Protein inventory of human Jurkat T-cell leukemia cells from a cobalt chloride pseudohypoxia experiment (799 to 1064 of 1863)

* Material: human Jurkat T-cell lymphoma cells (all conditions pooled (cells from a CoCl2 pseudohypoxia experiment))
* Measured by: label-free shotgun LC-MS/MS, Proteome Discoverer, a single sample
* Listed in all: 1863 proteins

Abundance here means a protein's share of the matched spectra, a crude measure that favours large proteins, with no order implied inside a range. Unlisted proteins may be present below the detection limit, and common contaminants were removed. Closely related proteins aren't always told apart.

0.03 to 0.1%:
id	protein
A0A140VJP2	Methionine adenosyltransferase 2 subunit beta
A0A140VJY7	Testicular tissue protein Li 214
A0A140VK39	Protein phosphatase methylesterase 1
A0A140VKE7	Testis tissue sperm-binding protein Li 64n
A0A1U9X7R2	Guanine nucleotide-binding protein-like 1
A0A291FIZ5	NADH-ubiquinone oxidoreductase 75 kDa subunit, mitochondrial
A8K5S3	IST1 homolog
A8K964	cDNA FLJ75071, highly similar to Homo sapiens pinin, desmosome associated protein (PNN), mRNA
A8KA19	cDNA FLJ75831, highly similar to Homo sapiens exportin, tRNA (nuclear export receptor for tRNAs) (XPOT), mRNA
ABCD3	ATP-binding cassette sub-family D member 3
ACSF3	Malonate--CoA ligase ACSF3, mitochondrial
ADSS	Adenylosuccinate synthetase isozyme 2
ALDH18A1	Delta-1-pyrroline-5-carboxylate synthase
AP2A2	AP-2 complex subunit alpha-2
APEH	Acylamino-acid-releasing enzyme
AQR	RNA helicase aquarius
ARF4	ADP-ribosylation factor 4
ARID1A	AT-rich interactive domain-containing protein 1A
ATP1B3	Sodium/potassium-transporting ATPase subunit beta-3
ATP2B4	Plasma membrane calcium-transporting ATPase 4
ATXN10	Ataxin-10
B2R4C0	60S ribosomal protein L18a
B2R4D5	Actin-related protein 2/3 complex subunit 3
B2RDP6	cDNA, FLJ96709, highly similar to Homo sapiens glutamate rich WD repeat protein GRWD (GRWD), mRNA
B3KM36	cDNA FLJ10153 fis, clone HEMBA1003417, highly similar to BAG family molecular chaperone regulator 2
B3KMR5	cDNA FLJ12434 fis, clone NT2RM1000037, highly similar to Homo sapiens KIAA0690 protein
B3KXW5	AP-1 complex subunit gamma
B4E1U9	cDNA FLJ54776, highly similar to Cell division control protein 42 homolog
BANF1	Barrier to autointegration factor 1, isoform CRA_a
C12orf57	Protein C10
CDC37	CDC37 cell division cycle 37 homolog (S. cerevisiae), isoform CRA_a
CNP	2',3'-cyclic-nucleotide 3'-phosphodiesterase
COPS5	COP9 constitutive photomorphogenic homolog subunit 5 (Arabidopsis), isoform CRA_a
COX4I1	Cytochrome c oxidase subunit 4 isoform 1, mitochondrial
CPSF7	Cleavage and polyadenylation specificity factor subunit 7
CRKL	Crk-like protein
CUL4A	Cullin-4A
DCPS	m7GpppX diphosphatase
DDX50	ATP-dependent RNA helicase DDX50
DKFZp686E1899	Uncharacterized protein DKFZp686E1899
DNAJB1	DnaJ homolog subfamily B member 1
EHD1	EH domain-containing protein 1
EIF1AY	Eukaryotic translation initiation factor 1A, Y-chromosomal
EIF3H	Eukaryotic translation initiation factor 3 subunit H
EIF4H	Eukaryotic translation initiation factor 4H
EIF5	Eukaryotic translation initiation factor 5, isoform CRA_b
EMD	Emerin
ESYT2	Extended synaptotagmin-2
EWSR1	RNA-binding protein EWS
FTO	Alpha-ketoglutarate-dependent dioxygenase FTO
GATAD2A	GATA zinc finger domain containing 2A, isoform CRA_a
GLO1	Lactoylglutathione lyase
GSTK1	Glutathione S-transferase kappa 1
H2AZ1	Histone H2A.Z
HEL-75	Glutathione reductase
HEL-S-112	Epididymis secretory protein Li 112
HEL-S-71	Epididymis secretory protein Li 71
HEL-S-95n	Epididymis secretory sperm binding protein Li 95n
LETM1	Mitochondrial proton/calcium exchanger protein
LSM6	U6 snRNA-associated Sm-like protein LSm6
LUC7L2	Putative RNA-binding protein Luc7-like 2
MAP2K2	Dual specificity mitogen-activated protein kinase kinase 2
MOB1B	MOB kinase activator 1B
MOGS	Mannosyl-oligosaccharide glucosidase
NACA	Nascent polypeptide-associated complex subunit alpha, muscle-specific form
PGLS	6-phosphogluconolactonase
PPP2R1B	Serine/threonine-protein phosphatase 2A 65 kDa regulatory subunit A beta isoform
PSMB2	Proteasome subunit beta type-2
PSPC1	Paraspeckle component 1
PTGES3	Prostaglandin E synthase 3 (Cytosolic), isoform CRA_c
Q59EA2	Coronin
Q5U043	S-(hydroxymethyl)glutathione dehydrogenase
RANBP3	Ran-binding protein 3
RBMX	RNA-binding motif protein, X chromosome
RHOA	Ras homolog gene family, member A, isoform CRA_a
RPL19	Large ribosomal subunit protein eL19
RPL30	Ribosomal protein L30, isoform CRA_b
RPS27A	Epididymis luminal protein 112
RPS6	40S ribosomal protein S6
RPS8	40S ribosomal protein S8
SERPINF1	Pigment epithelium-derived factor
SERPINH1	Serpin H1
SKIC8	Superkiller complex protein 8
SLC25A3	Solute carrier family 25 member 3
SLIRP	SRA stem-loop-interacting RNA-binding protein, mitochondrial
SNRPD1	Small nuclear ribonucleoprotein Sm D1
SNX1	Sorting nexin-1
SPR	Sepiapterin reductase
SRP54	Signal recognition particle subunit SRP54
SRPK1	SRSF protein kinase 1
SRRM1	Serine/arginine repetitive matrix 1 isoform 2
TBCE	Tubulin-specific chaperone E
TBL3	Transducin beta-like protein 3
THOP1	Thimet oligopeptidase
TOMM40	Mitochondrial import receptor subunit TOM40 homolog
TOP2B	DNA topoisomerase 2-beta
TRIP13	Pachytene checkpoint protein 2 homolog
TXNDC5	Thioredoxin domain-containing protein 5
UBE1L2	Ubiquitin-activating enzyme E1-like 2, isoform CRA_a
WDR57	U5 small nuclear ribonucleoprotein 40 kDa protein

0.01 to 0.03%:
gene_or_accession	description
A0A140VJZ4	Ubiquitin carboxyl-terminal hydrolase
A8K132	cDNA FLJ75476, highly similar to Homo sapiens glutaminase (GLS), mRNA
A8K1D2	cDNA FLJ76601, highly similar to Homo sapiens LIM and SH3 protein 1 (LASP1), mRNA
A8K3Y5	Cell growth-regulating nucleolar protein
A8K4T8	Condensin complex subunit 2
A8K588	cDNA FLJ76823, highly similar to Homo sapiens splicing factor, arginine/serine-rich 6 (SFRS6), mRNA
A8K646	cDNA FLJ75699, highly similar to Homo sapiens osteoclast stimulating factor 1 (OSTF1), mRNA
A8K6A2	cDNA FLJ77317, highly similar to Homo sapiens retinoblastoma binding protein 7 (RBBP7), mRNA
A8K7H3	cDNA FLJ77670, highly similar to Homo sapiens ribosomal protein S15a (RPS15A), mRNA
A8K7T4	cDNA FLJ75774, highly similar to Homo sapiens lectin, mannose-binding 2 (LMAN2), mRNA
A8K9E1	cDNA FLJ77957, highly similar to Homo sapiens HBS1-like (S. cerevisiae) (HBS1L), mRNA
A8KAH7	cDNA FLJ75444, highly similar to Homo sapiens protein kinase, cAMP-dependent, regulatory, type II, alpha (PRKAR2A), mRNA
A8QI98	Exosome complex exonuclease RRP44
AASDHPPT	L-aminoadipate-semialdehyde dehydrogenase-phosphopantetheinyl transferase
ABCF1	ATP-binding cassette sub-family F member 1
ABHD10	Palmitoyl-protein thioesterase ABHD10, mitochondrial
AF1Q	AF1Q protein
AGPS	Alkyldihydroxyacetonephosphate synthase, peroxisomal
AIMP1	Aminoacyl tRNA synthase complex-interacting multifunctional protein 1
ALKBH5	RNA demethylase ALKBH5
ANP32E	Acidic leucine-rich nuclear phosphoprotein 32 family member E
AP2M1	AP-2 complex subunit mu
ARF5	ADP-ribosylation factor 5
ARHGAP1	Rho GTPase-activating protein 1
ATAD2	ATPase family, AAA domain containing 2, isoform CRA_c
ATP5F1C	ATP synthase F(1) complex subunit gamma, mitochondrial
ATP5J	ATP synthase-coupling factor 6, mitochondrial
ATP6V1H	V-type proton ATPase subunit H
B0AZQ4	Structural maintenance of chromosomes protein
B2R6H7	cDNA, FLJ92955, highly similar to Homo sapiens transportin-SR (TRN-SR), mRNA
B2R950	cDNA, FLJ94213, highly similar to Homo sapiens pregnancy-zone protein (PZP), mRNA
B2RDI5	cDNA, FLJ96627, highly similar to Homo sapiens calpain 1, (mu/I) large subunit (CAPN1), mRNA
B3KQB4	PRA1 family protein
B4DNE1	cDNA FLJ52708, highly similar to Basigin
B4DTE6	cDNA FLJ56243, highly similar to Melanoma-associated antigen 4
B4DX78	cDNA FLJ55484, highly similar to ATP-dependent RNA helicase DDX39
B4E0L0	cDNA FLJ54030, highly similar to Polymerase delta-interacting protein 3
B7Z6F7	cDNA FLJ61705, highly similar to Symplekin
CD3E	T-cell surface glycoprotein CD3 epsilon chain
CDK2	Cyclin-dependent kinase 2
CFHR1	Complement factor H-related protein 1
CHTOP	Chromatin target of PRMT1 protein
CLINT1	Clathrin interactor 1 isoform 2
COPE	Coatomer protein complex, subunit epsilon, isoform CRA_g
COPG2	Coatomer subunit gamma-2
COPS3	COP9 signalosome complex subunit 3
COX2	Cytochrome c oxidase subunit 2
COX5A	Cytochrome c oxidase subunit 5A, mitochondrial
CPNE1	Copine-1
CPSF2	Cleavage and polyadenylation specificity factor subunit 2
CPSF6	Cleavage and polyadenylation specificity factor subunit 6
CYCS	Cytochrome c
CYRIB	CYFIP-related Rac1 interactor B
DHPS	Deoxyhypusine synthase
DYNLT1	Dynein light chain Tctex-type 1
EBNA1BP2	EBNA1 binding protein 2, isoform CRA_d
EFHD2	EF-hand domain family, member D2, isoform CRA_a
ELOB	Elongin-B
ERLIN2	Erlin-2
EVL	Ena/VASP-like protein
FAM162A	Protein FAM162A
FDPS	Farnesyl pyrophosphate synthase
FGFR2-AHCYL1	Adenosylhomocysteinase
FLII	Protein flightless-1 homolog
GABARAPL2	Gamma-aminobutyric acid receptor-associated protein-like 2
GALNT2	Polypeptide N-acetylgalactosaminyltransferase
GET3	ATPase GET3
GPKOW	G-patch domain and KOW motifs-containing protein
GRAP2	GRB2-related adapter protein 2
GRSF1	G-rich sequence factor 1
H0YHG0	DnaJ homolog subfamily C member 14
hCG_27698	HCG27698, isoform CRA_a
HCTP4	HCTP4
HEL-S-64p	Glutathione synthetase
HGH1	Protein HGH1 homolog
IGK@	IGK@ protein
IKZF1	DNA-binding protein Ikaros
ILKAP	Integrin-linked kinase-associated serine/threonine phosphatase 2C
ISOC1	Isochorismatase domain-containing protein 1
IWS1	Protein IWS1 homolog
JPT1	Jupiter microtubule associated homolog 1
JPT2	Jupiter microtubule associated homolog 2
LGALS3BP	Galectin-3-binding protein
LPA	Lipoprotein, Lp(A)
LRRFIP1	Leucine rich repeat (In FLII) interacting protein 1, isoform CRA_c
LSM2	U6 snRNA-associated Sm-like protein LSm2
LSM4	U6 snRNA-associated Sm-like protein LSm4
MANF	Mesencephalic astrocyte-derived neurotrophic factor
MAP4	Microtubule-associated protein
MCTS1	Malignant T-cell-amplified sequence 1
MMS19	MMS19 nucleotide excision repair protein homolog
MOV10	Helicase MOV-10
MRTO4	mRNA turnover protein 4 homolog
MTHFD2	Bifunctional methylenetetrahydrofolate dehydrogenase/cyclohydrolase, mitochondrial
MTX1	Metaxin-1
NAA10	N-alpha-acetyltransferase 10
NDUFAB1	Acyl carrier protein, mitochondrial
NEK7	NIMA (Never in mitosis gene a)-related kinase 7, isoform CRA_a
NMT1	Glycylpeptide N-tetradecanoyltransferase 1
NOC4L	Nucleolar complex protein 4 homolog
NUBP2	Cytosolic Fe-S cluster assembly factor NUBP2
NUP107	Nuclear pore complex protein Nup107
NUP214	Nucleoporin 214kDa, isoform CRA_b
ORM2	Alpha-1-acid glycoprotein 2
PAPSS1	Bifunctional 3'-phosphoadenosine 5'-phosphosulfate synthase 1
PDCD10	Programmed cell death protein 10
PDCD5	Programmed cell death protein 5
PDXK	Pyridoxal kinase
PEDS1-UBE2V1	HCG2044781
PFDN6	Prefoldin subunit 6
PFKL	ATP-dependent 6-phosphofructokinase, liver type
PLS1	Plastin-1
PMPCA	Mitochondrial-processing peptidase subunit alpha
POMP	Proteasome maturation protein
PPAT	Amidophosphoribosyltransferase
PPT1	Palmitoyl-protein thioesterase 1
PRIM2	DNA primase large subunit
PRKCA	Protein kinase C
PROSC	Pyridoxal phosphate homeostasis protein
PSMB6	Proteasome subunit beta
PTGES3L-AARSD1	cDNA FLJ36765 fis, clone 3NB691000191
PTPRC	Receptor-type tyrosine-protein phosphatase C
Q96K68	cDNA FLJ14473 fis, clone MAMMA1001080, highly similar to Homo sapiens SNC73 protein (SNC73) mRNA
Q9Y3E8	CGI-150 protein
RAB11B	Ras-related protein Rab-11B
RAB14	Ras-related protein Rab-14
RAC2	Ras-related C3 botulinum toxin substrate 2 (Rho family, small GTP binding protein Rac2), isoform CRA_a
RBM25	RNA-binding protein 25
RBM28	RNA binding motif protein 28 isoform 1
RBM8A	RNA-binding protein 8A
RFC3	Replication factor C (Activator 1) 3, 38kDa, isoform CRA_a
RIF1	Telomere-associated protein RIF1
RNH1	Ribonuclease inhibitor
RPL22	Large ribosomal subunit protein eL22
RPL35A	Large ribosomal subunit protein eL33
RPS12	Small ribosomal subunit protein eS12
RSU1	RSU1 protein
RUNX1	Runt-related transcription factor 1
SAA2	Serum amyloid A-2 protein
SF3A2	SF3A2 protein
SF3B5	Splicing factor 3B subunit 5
SFRS3	Splicing factor arginine/serine-rich 3
SH2D1A	SH2 domain-containing protein 1A
SMARCC1	SWI/SNF related, matrix associated, actin dependent regulator of chromatin, subfamily c, member 1
SNX3	Sorting nexin-3
SON	Protein SON
SRI	Sorcin
SRSF2	Serine/arginine-rich splicing factor 2
SRSF9	Serine/arginine-rich splicing factor 9
SSR4	Translocon-associated protein subunit delta
STT3B	Dolichyl-diphosphooligosaccharide--protein glycosyltransferase subunit STT3B
TBCB	Tubulin-folding cofactor B
TCERG1	Transcription elongation regulator 1
TCF12	Transcription factor 12 (HTF4, helix-loop-helix transcription factors 4), isoform CRA_b
TELO2	Telomere length regulation protein TEL2 homolog
TFAM	Mitochondrial transcription factor A
TFIP11	Tuftelin-interacting protein 11
TIPRL	TIP41-like protein
TPP2	Tripeptidyl-peptidase 2
TRMT6	tRNA (adenine(58)-N(1))-methyltransferase non-catalytic subunit TRM6
TSR1	Pre-rRNA-processing protein TSR1 homolog
TTI1	TELO2-interacting protein 1 homolog
TXN	Thioredoxin
USO1	General vesicular transport factor p115
WDR3	WD repeat-containing protein 3
YLPM1	YLP motif-containing protein 1